K2C8 (Keratin, type II cytoskeletal 8), Salmo salar

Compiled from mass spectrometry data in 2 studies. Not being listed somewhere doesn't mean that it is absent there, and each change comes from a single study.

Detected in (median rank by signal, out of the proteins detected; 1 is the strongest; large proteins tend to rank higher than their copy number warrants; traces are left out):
pituitary gland; #60 of 9400 (1 study)
telencephalon; #69 of 9700 (1 study)
cerebellum; #260 of 9300 (1 study)
optic tectum; #300 of 9400 (1 study)
medulla oblongata; #310 of 9100 (1 study)
skin mucus; #130 of 860 (1 study)